FA 17:1;O2

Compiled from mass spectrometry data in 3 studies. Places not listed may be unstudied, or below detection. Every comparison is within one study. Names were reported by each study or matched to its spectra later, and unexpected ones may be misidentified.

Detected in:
* blood serum (Homo sapiens)  2 studies
* blood plasma (Rattus norvegicus)  1 study
* lung (Rattus norvegicus)  1 study
* liver (Rattus norvegicus)  1 study
* brown adipose tissue (Rattus norvegicus)  1 study
* white adipose tissue (Rattus norvegicus)  1 study
* kidney (Rattus norvegicus)  1 study
* heart (Rattus norvegicus)  1 study